Inactive N-acetylated-alpha-linked acidic dipeptidase-like protein 2 (NAALADL2), Sus scrofa

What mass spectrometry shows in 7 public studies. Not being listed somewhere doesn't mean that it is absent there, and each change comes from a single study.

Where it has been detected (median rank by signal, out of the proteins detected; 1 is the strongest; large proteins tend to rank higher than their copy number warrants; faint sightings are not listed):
- anterior pituitary cells — rank 690 of 6400 (1 study)
- stomach fundus — rank 1000 of 2400 (1 study)
- ileum — rank 1300 of 3300 (1 study)
- cecum — rank 1600 of 3500 (1 study)
- endometrium — rank 2100 of 5100 (1 study)
- proximal colon — rank 2000 of 3500 (1 study)
- pituitary gland — rank 3100 of 6400 (1 study)
- pancreas — rank 3100 of 6500 (2 studies, 2800 to 3500)
- pancreatic ductal organoids — rank 4600 of 8300 (1 study)